== ANO5 – Anoctamin-5 in Homo sapiens ==

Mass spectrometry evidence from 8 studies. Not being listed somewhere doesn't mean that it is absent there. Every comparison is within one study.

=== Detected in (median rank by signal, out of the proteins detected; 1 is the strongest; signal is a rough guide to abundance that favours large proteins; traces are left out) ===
• 451Lu cells	#390 of 4000 (1 study)
• tonsil	#1500 of 2200 (1 study)
• skull	#2100 of 3300 (1 study)
• skull bone marrow	#3000 of 4300 (1 study)
• iPSC-derived cardiomyocytes	#6700 of 11000 (1 study)

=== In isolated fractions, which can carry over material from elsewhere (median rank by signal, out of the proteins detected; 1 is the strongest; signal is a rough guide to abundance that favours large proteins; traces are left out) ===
• plasma cells, cell surface	#720 of 3500 (1 study)

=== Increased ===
• human HEK cells with inducible His-tagged SPG7; doxycycline-induced SPG7 E409Q vs uninduced (DMSO): 1.6-fold (n=5)

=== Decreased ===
• human iPSC-derived (KOLF2.1J) neurons differentiated for 21 days; HSV-1 (MOI 1, 5 days) vs mock infection: 1.9-fold (n=3)